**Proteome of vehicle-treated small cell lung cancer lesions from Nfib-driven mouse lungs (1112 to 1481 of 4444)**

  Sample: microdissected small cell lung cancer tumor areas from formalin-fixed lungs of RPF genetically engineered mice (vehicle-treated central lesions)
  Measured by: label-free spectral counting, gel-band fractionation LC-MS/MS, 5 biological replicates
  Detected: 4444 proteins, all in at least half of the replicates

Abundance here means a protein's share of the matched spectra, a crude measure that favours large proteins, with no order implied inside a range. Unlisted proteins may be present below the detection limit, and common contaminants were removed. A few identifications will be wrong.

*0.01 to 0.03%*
  Aak1
  Aarsd1
  Abcf2
  Acaa1a/Acaa1b
  Acad9
  Acads
  Acsl1
  Ada
  Adk
  Adrm1
  Ahcyl1
  Aifm1
  Ak1
  Akap12
  Akr7a2
  Aldh5a1
  Aldh6a1
  Alpl
  Anapc1
  Anxa7
  Ap1g1
  Ap2m1
  Apeh
  Apoc3
  Appl1
  Aqr
  Arhgef1
  Arhgef7/Arhgef6
  Arl3
  Armc10
  Arpc3
  Ash2l
  Atad2
  Atl3
  Atp1b1
  Atp2b1
  Atp5if1
  Atp5me
  Atp5mf
  Atp5mg
  Atp6v0a1
  Atp6v1c1/Atp6v1c2
  Avil
  Bcam
  Bdh1
  Bin1
  Birc6/Mief2
  Bpgm
  Brd4/Brdt
  Btf3
  Bzw1
  Bzw2
  Ca1
  Ca3
  Cab39
  Capns1/Capns2
  Carhsp1
  Cars1
  Casp3
  Cast
  Cavin2
  Cbx1
  Ccn3
  Cdc42/Rhoj/Rhoq
  Cdc73
  Cdkn2aip
  Cfdp1
  Cfi
  Cggbp1
  Chchd3
  Chd7/Chd9
  Cherp
  Chmp4b
  Cisd1
  Ckm
  Ckmt1
  Ckmt2
  Clint1
  Cltb
  Cnn3
  Cnpy2
  Col1a2
  Cope
  Copg1
  Cops5
  Cops6
  Cops8
  Coro1b
  Cox5b
  Cox6b1
  Cpd
  Cpe
  Cplx2/Cplx1
  Cpn2
  Cpne3/Cpne2/Cpne9/…
  Cpsf7
  Csk
  Cstb
  Cstf2
  Ctbp2
  Cul2
  Cux1/Cux2
  Cyb5a
  Cyc1
  Cyp2f2/Cyp2c29
  Cyp51a1
  Dcx
  Ddx18
  Dido1
  Dkc1
  Dnaja2
  Dnajb11
  Dnajc7
  Dpf2
  Drg1
  Drg2
  Dync1li2
  Dynll1
  Dynll2
  Edc4
  Edf1
  Eif4a2
  Eif4e
  Eif5b
  Elavl2
  Elavl3
  Eloa
  Elob
  Elp3
  Enah
  Ep400
  Esyt2
  Exoc4
  Fetub
  Fkbp8
  Flii
  Foxp1
  Gabpa
  Gapvd1
  Gatad2a
  Gdap1l1
  Git1
  Glyr1
  Gnai3
  Gnaq
  Gnl2
  Gpc1
  Gpd2
  Gpld1
  Gpx3/Gpx5
  Gtpbp4
  H2-Ab1
  H2-K1
  H2bc26/H2bu2
  Hagh
  Hdgfl2
  Hdgfl3
  Hoxb5/Hoxc6/Hoxc5/…
  Hpcal1
  Hpf1
  Hrg
  Hsd17b10
  Icam1
  Ilkap
  Insm1/Insm2
  Isoc1
  Isyna1
  Kat7
  Kctd12
  Kdm4a
  Kif11
  Kif5c
  Kpna1
  Kpna3
  Lancl2
  Larp1
  Ldhb
  Letm1
  Lgals1
  Lgals3
  Limch1
  Lman1
  Lpp
  Lrpap1
  Lrrfip1
  Luc7l
  Lum
  Magoh/Magohb
  Manf
  Map2k1
  Map6
  Map7d1
  Marcksl1
  Mcam
  Mdc1
  Mecr
  Mlec
  Msi2
  Mtch2
  Mtdh
  Mtpn
  Mylk
  Myo1b
  Myof/Dysf
  Nae1
  Ncaph
  Nceh1
  Nckap1/Nckap1l
  Ndrg1
  Ndufa12
  Ndufa4
  Ndufa9
  Ndufs2
  Ndufv2
  Nfix
  Nipbl
  Nmt2
  Nolc1
  Nomo1
  Nop2
  Nova1
  Nt5c2
  Nup133
  Nup35
  Nutf2
  Nxf1
  Orm1
  Pabpn1/Pabpn1l
  Pafah1b2
  Pald1
  Pcnp
  Pcyt1a
  Pdap1
  Pdlim5
  Pdxdc1
  Pdxp
  Pfdn6
  Pgam5
  Picalm
  Pin1
  Pitpnb
  Plaa
  Pls3
  Pogz
  Pon1
  Ppid
  Ppm1b
  Ppp1cc
  Ppp1r12a
  Ppp1r14b
  Ppp2r2a/Ppp2r2b/Ppp2r2c
  Ppp4r2
  Ppp4r3a/Ppp4r3b
  Ppp6r3
  Ppt1
  Prelp
  Prim1
  Prmt5
  Prox1/Prox2
  Prp4k
  Prpf3
  Prpf31
  Prps2
  Prpsap2
  Prrc2a
  Prx
  Psmb2
  Psmb6
  Psmd8
  Psmd9
  Ptbp2
  Ptges3
  Ptpa
  Ptpn6
  Pycr2
  Pycr3
  Rab10
  Rab1b/Rab15
  Rbfox2/Rbfox1
  Rbm12
  Rbm17
  Rbmx
  Rfc1
  Rfc5
  Rnf2
  Rnf40
  Rnmt
  Rock1
  Rpa2
  Rpl22
  Rpl35
  Rpl36
  Rpl38
  Rps15
  Rps23
  Rps26
  Rps28
  Rps6ka3/Rps6ka6
  Rragc/Rragd
  Rsu1
  S100a9
  Samm50
  Sar1a
  Scfd1
  Scrib/Lrrc1
  Sec23ip
  Serpina3n/Serpina3a
  Serping1
  Sh3gl1
  Skp1
  Sltm
  Snrpf
  Snu13
  Snx3
  Sod2
  Sorbs2
  Spr
  Srsf6
  Srsf9
  Stat1
  Stk24
  Strbp
  Stx12
  Sub1
  Sugt1
  Sumo3
  Tbca
  Thumpd1
  Timm50
  Tmed10
  Tmed9
  Tmx1
  Tnnt2
  Tollip
  Tomm34
  Tpd52
  Tpd52l2
  Tra2a
  Trio/Arhgef25
  Trip12
  Tsg101
  Tuba1c
  Tubb6
  Tubgcp2
  Tubgcp3
  Twf1
  Ubap2
  Ube2i
  Ube2k
  Ube2m
  Ube3a
  Ubqln1
  Uqcrfs1
  Urod
  Usp10
  Usp4/Usp11
  Vapb
  Vasp
  Vrk1
  Vwa5a
  Wdr5
  Wiz
  Xab2
  Xrcc6
  Ybx3
  Ylpm1
  Ythdf3
  Zc3h11a
  Zc3h18
  Znf207